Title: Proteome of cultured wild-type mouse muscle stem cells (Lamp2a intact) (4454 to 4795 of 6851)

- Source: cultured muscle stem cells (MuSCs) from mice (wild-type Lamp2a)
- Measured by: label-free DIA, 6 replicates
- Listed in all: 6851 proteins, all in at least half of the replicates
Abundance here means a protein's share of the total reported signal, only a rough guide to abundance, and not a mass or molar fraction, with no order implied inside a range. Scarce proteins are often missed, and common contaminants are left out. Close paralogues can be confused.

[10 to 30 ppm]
Aar2 (Protein AAR2 homolog) [Q9D2V5]; Abcb11 (Bile salt export pump) [Q9QY30]; Abi2 (Abl interactor 2) [P62484]; Acyp2 (Acylphosphatase-2) [P56375]; Adam17 (Disintegrin and metalloproteinase domain-containing protein 17) [Q9Z0F8]; Agap3 (Arf-GAP with GTPase, ANK repeat and PH domain-containing protein 3) [Q8VHH5]; Anapc15 (Anaphase-promoting complex subunit 15) [P60007]; Ankrd13a (Ankyrin repeat domain-containing protein 13A) [Q80UP5]; Ano10 (Anoctamin-10) [Q8BH79]; Ano6 (Anoctamin-6) [Q6P9J9]; Ap1s1 (AP-1 complex subunit sigma-1A) [P61967]; Ap4m1 (AP-4 complex subunit mu-1) [Q9JKC7]; Arhgap12 (Rho GTPase-activating protein 12) [Q8C0D4]; Arhgap29 (Rho GTPase-activating protein 29) [Q8CGF1]; Arl14ep (ARL14 effector protein) [Q8BIX3]; Arl8b (ADP-ribosylation factor-like protein 8B) [Q9CQW2]; Asap3 (Arf-GAP with SH3 domain, ANK repeat and PH domain-containing protein 3) [Q5U464]; Aspscr1 (Tether containing UBX domain for GLUT4) [Q8VBT9]; Atg5 (Autophagy protein 5) [Q99J83]; Atp11b (Phospholipid-transporting ATPase IF) [Q6DFW5]; Atp13a3 (Polyamine-transporting ATPase 13A3) [Q5XF89]; Atp2c1 (Calcium-transporting ATPase type 2C member 1) [Q80XR2]; Atp6v0a1 (V-type proton ATPase 116 kDa subunit a 1) [Q9Z1G4]; Atrn (Attractin) [Q9WU60]; B3gat3 (Galactosylgalactosylxylosylprotein 3-beta-glucuronosyltransferase 3) [P58158].
Bckdk (Branched-chain alpha-ketoacid dehydrogenase kinase) [O55028]; Bphl (Serine hydrolase BPHL) [Q8R164]; Brap (BRCA1-associated protein) [Q99MP8]; C2cd3 (C2 domain-containing protein 3) [Q52KB6]; Cacng1 (Voltage-dependent calcium channel gamma-1 subunit) [O70578]; Camlg (Guided entry of tail-anchored proteins factor CAMLG) [P49070]; Capn3 (Calpain-3) [Q64691]; Carmil1 (F-actin-uncapping protein LRRC16A) [Q6EDY6]; Ccdc25 (Coiled-coil domain-containing protein 25) [Q78PG9]; Ccdc97 (Coiled-coil domain-containing protein 97) [Q9DBT3]; Ccny (Cyclin-Y) [Q8BGU5]; Ccpg1 (Cell cycle progression protein 1) [Q640L3]; Ccz1 (Vacuolar fusion protein CCZ1 homolog) [Q8C1Y8]; Cd200 (OX-2 membrane glycoprotein) [O54901]; Cd276 (CD276 antigen) [Q8VE98]; Cdc20 (Cell division cycle protein 20 homolog) [Q9JJ66]; Cdk13 (Cyclin-dependent kinase 13) [Q69ZA1]; Cdk14 (Cyclin-dependent kinase 14) [O35495]; Cdk16/Cdk17 (Cyclin-dependent kinase 16) [Q04735]; Cdk5rap2 (CDK5 regulatory subunit-associated protein 2) [Q8K389]; Cers6 (Ceramide synthase 6) [Q8C172]; Chd7 (Chromodomain-helicase-DNA-binding protein 7) [A2AJK6]; Chek1 (Serine/threonine-protein kinase Chk1) [O35280]; Chm (Rab proteins geranylgeranyltransferase component A 1) [Q9QXG2]; Chp1 (Calcineurin B homologous protein 1) [P61022].
Cic (Protein capicua homolog) [Q924A2]; Clcc1 (Chloride channel CLIC-like protein 1) [Q99LI2]; Clcn7 (H(+)/Cl(-) exchange transporter 7) [O70496]; Clk3 (Dual specificity protein kinase CLK3) [O35492]; Clp1 (Polyribonucleotide 5'-hydroxyl-kinase Clp1) [Q99LI9]; Clpb (Mitochondrial disaggregase) [Q60649]; Cmc2 (COX assembly mitochondrial protein 2 homolog) [Q8K199]; Coil (Coilin) [Q5SU73]; Col4a2 (Collagen alpha-2(IV) chain) [P08122]; Commd4 (COMM domain-containing protein 4) [Q9CQ02]; Creg1 (Protein CREG1) [O88668]; Cst3 (Cystatin-C) [P21460]; Ctdspl2 (CTD small phosphatase-like protein 2) [Q8BG15]; Ctu2 (Cytoplasmic tRNA 2-thiolation protein 2) [Q3U308]; Cutc (Copper homeostasis protein cutC homolog) [Q9D8X1]; Cxxc5 (CXXC-type zinc finger protein 5) [Q91WA4]; Ddhd2 (Triacylglycerol hydrolase DDHD2) [Q80Y98]; Degs1 (Sphingolipid delta(4)-desaturase DES1) [O09005]; Dgcr8 (Microprocessor complex subunit DGCR8) [Q9EQM6]; Dhx33 (ATP-dependent RNA helicase DHX33) [Q80VY9]; Dhx40 (Probable ATP-dependent RNA helicase DHX40) [Q6PE54]; Dhx8 (ATP-dependent RNA helicase DHX8) [A2A4P0]; Dip2a (Disco-interacting protein 2 homolog A) [Q8BWT5]; Dnaaf10 (Dynein axonemal assembly factor 10) [Q8BGF3]; Dohh (Deoxyhypusine hydroxylase) [Q99LN9].
Dph6 (Diphthine--ammonia ligase) [Q9CQ28]; Dpp8 (Dipeptidyl peptidase 8) [Q80YA7]; Dtna (Dystrobrevin alpha) [Q9D2N4]; Eapp (E2F-associated phosphoprotein) [Q5BU09]; Egfr (Epidermal growth factor receptor) [Q01279]; Egln1 (Egl nine homolog 1) [Q91YE3]; ENSEMBL:ENSBTAP00000014147; Ercc5 (DNA excision repair protein ERCC-5) [P35689]; Eri1 (3'-5' exoribonuclease 1) [Q7TMF2]; Eri3 (ERI1 exoribonuclease 3) [Q8C460]; Fadd (FAS-associated death domain protein) [Q61160]; Faim (Fas apoptotic inhibitory molecule 1) [Q9WUD8]; Fam120b (Constitutive coactivator of peroxisome proliferator-activated receptor gamma) [Q6RI63]; Fam135a (Protein FAM135A) [Q6NS59]; Fam32a (Protein FAM32A) [Q9CR80]; Far1 (Fatty acyl-CoA reductase 1) [Q922J9]; Fbxo28 (F-box only protein 28) [Q8BIG4]; Fbxo3 (F-box only protein 3) [Q9DC63]; Fbxo4 (F-box only protein 4) [Q8CHQ0]; Fcsk (L-fucose kinase) [Q7TMC8]; Fez2 (Fasciculation and elongation protein zeta-2) [Q6TYB5]; Flad1 (FAD synthase) [Q8R123]; Fndc3a (Fibronectin type-III domain-containing protein 3A) [Q8BX90]; Fut8 (Alpha-(1,6)-fucosyltransferase) [Q9WTS2]; Fv1 (Friend virus susceptibility protein 1) [P70213].
Gas6 (Growth arrest-specific protein 6) [Q61592]; Gcc1 (GRIP and coiled-coil domain-containing protein 1) [Q9D4H2]; Gfm2 (Ribosome-releasing factor 2, mitochondrial) [Q8R2Q4]; Gins2 (DNA replication complex GINS protein PSF2) [Q9D600]; Gmds (GDP-mannose 4,6 dehydratase) [Q8K0C9]; Gmnn (Geminin) [O88513]; Gna13 (Guanine nucleotide-binding protein subunit alpha-13) [P27601]; Gnao1 (Guanine nucleotide-binding protein G(o) subunit alpha) [P18872]; Gne (Bifunctional UDP-N-acetylglucosamine 2-epimerase/N-acetylmannosamine kinase) [Q91WG8]; Gnpat (Dihydroxyacetone phosphate acyltransferase) [P98192]; Golga1 (Golgin subfamily A member 1) [Q9CW79]; Golim4 (Golgi integral membrane protein 4) [Q8BXA1]; Gpalpp1 (GPALPP motifs-containing protein 1) [Q69ZC8]; Gpat4 (Glycerol-3-phosphate acyltransferase 4) [Q8K2C8]; Gpatch4 (G patch domain-containing protein 4) [Q3TFK5]; Gphn (Gephyrin) [Q8BUV3]; Gpn1 (GPN-loop GTPase 1) [Q8VCE2]; Gprin3 (G protein-regulated inducer of neurite outgrowth 3) [Q8BWS5]; Grem1 (Gremlin-1) [O70326]; Grn (Progranulin) [P28798]; Gtf2ird1 (General transcription factor II-I repeat domain-containing protein 1) [Q9JI57]; H2-L/H2-D1 (H-2 class I histocompatibility antigen, L-D alpha chain) [P01897]; Hdac4 (Histone deacetylase 4) [Q6NZM9]; Heatr5b (HEAT repeat-containing protein 5B) [Q8C547]; Helb (DNA helicase B) [Q6NVF4].
Hid1 (Protein HID1) [Q8R1F6]; Hikeshi (Protein Hikeshi) [Q9DD02]; Hint2 (Adenosine 5'-monophosphoramidase HINT2) [Q9D0S9]; Hmces (Abasic site processing protein HMCES) [Q8R1M0]; Hmcn1 (Hemicentin-1) [D3YXG0]; Hmmr (Hyaluronan mediated motility receptor) [Q00547]; Hps5 (BLOC-2 complex member HPS5) [P59438]; Iffo1 (Non-homologous end joining factor IFFO1) [Q8BXL9]; Ing3 (Inhibitor of growth protein 3) [Q8VEK6]; Ipo13 (Importin-13) [Q8K0C1]; Itfg1 (T-cell immunomodulatory protein) [Q99KW9]; Itga5 (Integrin alpha-5) [P11688]; Jph1 (Junctophilin-1) [Q9ET80]; Kdsr (3-ketodihydrosphingosine reductase) [Q6GV12]; Kif13a (Kinesin-like protein KIF13A) [Q9EQW7]; Kif3b (Kinesin-like protein KIF3B) [Q61771]; Kifbp (KIF-binding protein) [Q6ZPU9]; Knop1 (Lysine-rich nucleolar protein 1) [Q9Z2Q2]; Lamc1 (Laminin subunit gamma-1) [P02468]; Limch1 (LIM and calponin homology domains-containing protein 1) [Q3UH68]; Lmcd1 (LIM and cysteine-rich domains protein 1) [Q8VEE1]; Lmod2 (Leiomodin-2) [Q3UHZ5]; Lrp6 (Low-density lipoprotein receptor-related protein 6) [O88572]; Lrrc17 (Leucine-rich repeat-containing protein 17) [Q9CXD9]; Man1b1 (Endoplasmic reticulum mannosyl-oligosaccharide 1,2-alpha-mannosidase) [A2AJ15].
Map3k7 (Mitogen-activated protein kinase kinase kinase 7) [Q62073]; Mboat7 (Membrane-bound acylglycerophosphatidylinositol O-acyltransferase MBOAT7) [Q8CHK3]; Mbtd1 (MBT domain-containing protein 1) [Q6P5G3]; Mdfic (MyoD family inhibitor domain-containing protein) [Q8BX65]; Melk (Maternal embryonic leucine zipper kinase) [Q61846]; Mex3d (RNA-binding protein MEX3D) [Q3UE17]; Mindy1 (Ubiquitin carboxyl-terminal hydrolase MINDY-1) [Q76LS9]; Mllt11 (Protein AF1q) [P97783]; Mme (Neprilysin) [Q61391]; Mrpl51 (Large ribosomal subunit protein mL51) [Q9CPY1]; Mrtfa (Myocardin-related transcription factor A) [Q8K4J6]; Msh3 (DNA mismatch repair protein Msh3) [P13705]; Mtco1 (Cytochrome c oxidase subunit 1) [P00397]; Mtmr3 (Phosphatidylinositol-3,5-bisphosphate 3-phosphatase MTMR3) [Q8K296]; Ncapd3 (Condensin-2 complex subunit D3) [Q6ZQK0]; Ncoa2 (Nuclear receptor coactivator 2) [Q61026]; Ndc80 (Kinetochore protein NDC80 homolog) [Q9D0F1]; Nepro (Nucleolus and neural progenitor protein) [Q8R2U2]; Nfat5 (Nuclear factor of activated T-cells 5) [Q9WV30]; Nfkbia (NF-kappa-B inhibitor alpha) [Q9Z1E3]; Ngly1 (Peptide-N(4)-(N-acetyl-beta-glucosaminyl)asparagine amidase) [Q9JI78]; Nipsnap1 (Protein NipSnap homolog 1) [O55125]; Nipsnap3b (Protein NipSnap homolog 3B) [Q9CQE1]; Nkap (NF-kappa-B-activating protein) [Q9D0F4]; Nkrf (NF-kappa-B-repressing factor) [Q8BY02].
Nopchap1 (NOP protein chaperone 1) [Q9CX66]; Npepl1 (Probable aminopeptidase NPEPL1) [Q6NSR8]; Nr2f6 (Nuclear receptor subfamily 2 group F member 6) [P43136]; Nsd2 (Histone-lysine N-methyltransferase NSD2) [Q8BVE8]; Nudt16l1 (Tudor-interacting repair regulator protein) [Q8VHN8]; Ogfod1 (Prolyl 3-hydroxylase OGFOD1) [Q3U0K8]; Oplah (5-oxoprolinase) [Q8K010]; Orc5 (Origin recognition complex subunit 5) [Q9WUV0]; Osbpl1a (Oxysterol-binding protein-related protein 1) [Q91XL9]; Osbpl8 (Oxysterol-binding protein-related protein 8) [B9EJ86]; Otud7b (OTU domain-containing protein 7B) [B2RUR8]; P3h1 (Prolyl 3-hydroxylase 1) [Q3V1T4]; Pak4 (Serine/threonine-protein kinase PAK 4) [Q8BTW9]; Pank1 (Pantothenate kinase 1) [Q8K4K6]; Parg (Poly(ADP-ribose) glycohydrolase) [O88622]; Parp4 (Protein mono-ADP-ribosyltransferase PARP4) [E9PYK3]; Pask (PAS domain-containing serine/threonine-protein kinase) [Q8CEE6]; Pbx1 (Pre-B-cell leukemia transcription factor 1) [P41778]; Pcmtd2 (Protein-L-isoaspartate O-methyltransferase domain-containing protein 2) [Q8BHD8]; Pcnt (Pericentrin) [P48725]; Pcyt2 (Ethanolamine-phosphate cytidylyltransferase) [Q922E4]; Pde1a (Dual specificity calcium/calmodulin-dependent 3',5'-cyclic nucleotide phosphodiesterase 1A) [Q61481]; Pdk1 ([Pyruvate dehydrogenase (acetyl-transferring)] kinase isozyme 1, mitochondrial) [Q8BFP9]; Pex13 (Peroxisomal membrane protein PEX13) [Q9D0K1]; Pfkp (ATP-dependent 6-phosphofructokinase, platelet type) [Q9WUA3].
Pggt1b (Geranylgeranyl transferase type-1 subunit beta) [Q8BUY9]; Phaf1 (Phagosome assembly factor 1) [Q922R1]; Phlpp1 (PH domain leucine-rich repeat-containing protein phosphatase 1) [Q8CHE4]; Pi4kb (Phosphatidylinositol 4-kinase beta) [Q8BKC8]; Pigu (GPI-anchor transamidase component PIGU) [Q8K358]; Pip5k1a (Phosphatidylinositol 4-phosphate 5-kinase type-1 alpha) [P70182]; Pir (Pirin) [Q9D711]; Pitx2 (Pituitary homeobox 2) [P97474]; Pla2g15 (Lysosomal phospholipase A and acyltransferase) [Q8VEB4]; Plaur (Urokinase plasminogen activator surface receptor) [P35456]; Plbd2 (Putative phospholipase B-like 2) [Q3TCN2]; Pmf1 (Polyamine-modulated factor 1) [Q9CPV5]; Pnisr (Arginine/serine-rich protein PNISR) [A2AJT4]; Pnpla6 (Patatin-like phospholipase domain-containing protein 6) [Q3TRM4]; Poglut1 (Protein O-glucosyltransferase 1) [Q8BYB9]; Polb (DNA polymerase beta) [Q8K409]; Polr2d (DNA-directed RNA polymerase II subunit RPB4) [Q9D7M8]; Polr3f (DNA-directed RNA polymerase III subunit RPC6) [Q921X6]; Ppp2r5b (Serine/threonine-protein phosphatase 2A 56 kDa regulatory subunit beta isoform) [Q6PD28]; Prex1 (Phosphatidylinositol 3,4,5-trisphosphate-dependent Rac exchanger 1 protein) [Q69ZK0]; Prr12 (Proline-rich protein 12) [E9PYL2]; Psrc1 (Proline/serine-rich coiled-coil protein 1) [Q9D0P7]; Ptdss1 (Phosphatidylserine synthase 1) [Q99LH2]; Pus3 (tRNA pseudouridine(38/39) synthase) [Q9JI38]; Pyroxd1 (Pyridine nucleotide-disulfide oxidoreductase domain-containing protein 1) [Q3TMV7].
Q80X32 (UPF0461 protein C5orf24 homolog); Q8WUR0 (Protein C19orf12 homolog); Qpctl (Glutaminyl-peptide cyclotransferase-like protein) [Q8BH73]; Qsox2 (Sulfhydryl oxidase 2) [Q3TMX7]; R3hcc1l (Coiled-coil domain-containing protein R3HCC1L) [Q8BJM3]; Rab12 (Ras-related protein Rab-12) [P35283]; Rab35 (Ras-related protein Rab-35) [Q6PHN9]; Rab3b (Ras-related protein Rab-3B) [Q9CZT8]; Rabepk (Rab9 effector protein with kelch motifs) [Q8VCH5]; Rap2b (Ras-related protein Rap-2b) [P61226]; Rb1cc1 (RB1-inducible coiled-coil protein 1) [Q9ESK9]; Rbl1 (Retinoblastoma-like protein 1) [Q64701]; Rbm19 (Probable RNA-binding protein 19) [Q8R3C6]; Rc3h2/Rc3h1 (Roquin-2) [P0C090]; Retreg1 (Reticulophagy regulator 1) [Q8VE91]; Rhod (Rho-related GTP-binding protein RhoD) [P97348]; Rin3 (Ras and Rab interactor 3) [P59729]; Rmdn3 (Regulator of microtubule dynamics protein 3) [Q3UJU9]; Rmnd5a (E3 ubiquitin-protein ligase RMND5A) [Q80YQ8]; Rnaseh2c (Ribonuclease H2 subunit C) [Q9CQ18]; Rnf123 (E3 ubiquitin-protein ligase RNF123) [Q5XPI3]; Rnf25 (E3 ubiquitin-protein ligase RNF25) [Q9QZR0]; Rock1 (Rho-associated protein kinase 1) [P70335]; Rraga (Ras-related GTP-binding protein A) [Q80X95]; Rras (Ras-related protein R-Ras) [P10833].
Rreb1 (Ras-responsive element-binding protein 1) [Q3UH06]; Rrp36 (Ribosomal RNA processing protein 36 homolog) [Q3UFY0]; Samd1 (Sterile alpha motif domain-containing protein 1) [D3YXK1]; Saraf (Store-operated calcium entry-associated regulatory factor) [Q8R3Q0]; Sash1 (SAM and SH3 domain-containing protein 1) [P59808]; Scyl2 (SCY1-like protein 2) [Q8CFE4]; Sel1l (Protein sel-1 homolog 1) [Q9Z2G6]; Sfswap (Splicing factor, suppressor of white-apricot homolog) [Q3USH5]; Sgf29 (SAGA-associated factor 29) [Q9DA08]; Sh3glb2 (Endophilin-B2) [Q8R3V5]; Shb (SH2 domain-containing adapter protein B) [Q6PD21]; Shroom2 (Protein Shroom2) [A2ALU4]; Sigmar1 (Sigma non-opioid intracellular receptor 1) [O55242]; Slc27a4 (Long-chain fatty acid transport protein 4) [Q91VE0]; Slc35e1 (Solute carrier family 35 member E1) [Q8CD26]; Slc7a6 (Y+L amino acid transporter 2) [Q8BGK6]; Smad4 (Mothers against decapentaplegic homolog 4) [P97471]; Smcr8 (Guanine nucleotide exchange protein SMCR8) [Q3UMB5]; Smg5 (Nonsense-mediated mRNA decay factor SMG5) [Q6ZPY2]; Smg7 (Nonsense-mediated mRNA decay factor SMG7) [Q5RJH6]; Smtn (Smoothelin) [Q921U8]; Snapin (SNARE-associated protein Snapin) [Q9Z266]; Snf8 (Vacuolar-sorting protein SNF8) [Q9CZ28]; Snta1 (Alpha-1-syntrophin) [Q61234]; Spg21 (Maspardin) [Q9CQC8].
Spg7 (Mitochondrial inner membrane m-AAA protease component paraplegin) [Q3ULF4]; Spryd4 (SPRY domain-containing protein 4) [Q91WK1]; Sptlc1 (Serine palmitoyltransferase 1) [O35704]; Sptlc2 (Serine palmitoyltransferase 2) [P97363]; Steap1 (STEAP1 protein) [Q9CWR7]; Stx12 (Syntaxin-12) [Q9ER00]; Stx17 (Syntaxin-17) [Q9D0I4]; Stxbp2 (Syntaxin-binding protein 2) [Q64324]; Suv39h1 (Histone-lysine N-methyltransferase SUV39H1) [O54864]; Taf5l (TAF5-like RNA polymerase II p300/CBP-associated factor-associated factor 65 kDa subunit 5L) [Q91WQ5]; Tars3 (Threonine--tRNA ligase 2, cytoplasmic) [Q8BLY2]; Tbc1d10a (TBC1 domain family member 10A) [P58802]; Tbc1d14 (TBC1 domain family member 14) [Q8CGA2]; Tbc1d9b (TBC1 domain family member 9B) [Q5SVR0]; Tcf25 (Ribosome quality control complex subunit TCF25) [Q8R3L2]; Tdrd3 (Tudor domain-containing protein 3) [Q91W18]; Tefm (Transcription elongation factor, mitochondrial) [Q5SSK3]; Telo2 (Telomere length regulation protein TEL2 homolog) [Q9DC40]; Tex264 (Testis-expressed protein 264 homolog) [E9Q137]; Tfdp1 (Transcription factor Dp-1) [Q08639]; Tgm2 (Protein-glutamine gamma-glutamyltransferase 2) [P21981]; Thoc7 (THO complex subunit 7 homolog) [Q7TMY4]; Timm29 (Mitochondrial import inner membrane translocase subunit Tim29) [Q8BGX2]; Tmcc1 (Transmembrane and coiled-coil domains protein 1) [Q69ZZ6]; Tmem230 (Transmembrane protein 230) [Q8CIB6].
Tmem237 (Transmembrane protein 237) [Q3V0J1]; Tmem9 (Proton-transporting V-type ATPase complex assembly regulator TMEM9) [Q9CR23]; Tns1 (Tensin-1) [E9Q0S6]; Tp53bp2 (Apoptosis-stimulating of p53 protein 2) [Q8CG79]; Trappc10 (Trafficking protein particle complex subunit 10) [Q3TLI0]; Trappc13 (Trafficking protein particle complex subunit 13) [Q3TIR1]; Trim24 (Transcription intermediary factor 1-alpha) [Q64127]; Trim27 (Zinc finger protein RFP) [Q62158]; Trim47 (E3 ubiquitin-protein ligase TRIM47) [Q8C0E3]; Trio (Triple functional domain protein) [Q0KL02]; Trit1 (tRNA dimethylallyltransferase) [Q80UN9]; Trub2 (Pseudouridylate synthase TRUB2, mitochondrial) [Q91WG3]; Tspan9 (Tetraspanin-9) [Q8BJU2]; Ttc27 (Tetratricopeptide repeat protein 27) [Q8CD92]; Ttc28 (Tetratricopeptide repeat protein 28) [Q80XJ3]; Ttc3 (E3 ubiquitin-protein ligase TTC3) [O88196]; Ttc5 (Tetratricopeptide repeat protein 5) [Q99LG4]; Txnip (Thioredoxin-interacting protein) [Q8BG60]; Tyw3 (tRNA wybutosine-synthesizing protein 3 homolog) [Q8BSA9]; Ube4a (Ubiquitin conjugation factor E4 A) [E9Q735]; Unc119 (Protein unc-119 homolog A) [Q9Z2R6]; Usf1 (Upstream stimulatory factor 1) [Q61069]; Usp11 (Ubiquitin carboxyl-terminal hydrolase 11) [Q99K46]; Usp48 (Ubiquitin carboxyl-terminal hydrolase 48) [Q3V0C5]; Utp23 (rRNA-processing protein UTP23 homolog) [Q9CX11].
Vamp3/Vamp2 (Vesicle-associated membrane protein 3) [P63024]; Virma (Protein virilizer homolog) [A2AIV2]; Vps41 (Vacuolar protein sorting-associated protein 41 homolog) [Q5KU39]; Wdr20 (WD repeat-containing protein 20) [Q9D5R2]; Wipf2 (WAS/WASL-interacting protein family member 2) [Q6PEV3]; Wwc2 (Protein WWC2) [Q6NXJ0]; Xiap (E3 ubiquitin-protein ligase XIAP) [Q60989]; Yju2 (Splicing factor YJU2) [Q9D6J3]; Ythdc2 (3'-5' RNA helicase YTHDC2) [B2RR83]; Zcchc4 (rRNA N(6)-adenosine-methyltransferase ZCCHC4) [Q8BKW4]; Zftraf1 (Zinc finger TRAF-type-containing protein 1) [P0DW87]; Znf280c (Zinc finger protein 280C) [Q6P3Y5]; Znf346 (Zinc finger protein 346) [Q9R0B7]; Znf451 (E3 SUMO-protein ligase ZNF451) [Q8C0P7]; Znf568 (Zinc finger protein 568) [E9PYI1]; Zscan21 (Zinc finger and SCAN domain-containing protein 21) [Q07231]; Zwint (Outer kinetochore KNL1 complex subunit ZWINT) [Q9CQU5].